## At4g06744 (Uncharacterized protein At4g06744), Arabidopsis thaliana

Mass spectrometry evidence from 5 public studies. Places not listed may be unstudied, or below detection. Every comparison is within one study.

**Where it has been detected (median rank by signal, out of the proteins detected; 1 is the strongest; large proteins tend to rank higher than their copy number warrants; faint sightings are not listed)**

- root; rank 3000 of 6600 (5 studies, 1800 to 3900)

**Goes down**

- 10 mM KNO3 vs 1 mM KNO3, in Col-0 wild type [roots of 11-day-old Arabidopsis thaliana seedlings]: 1.5-fold (n=4)
- 10 mM KNO3 vs 1 mM KNO3, in anac mutant [roots of 11-day-old Arabidopsis thaliana seedlings]: 1.8-fold (n=3)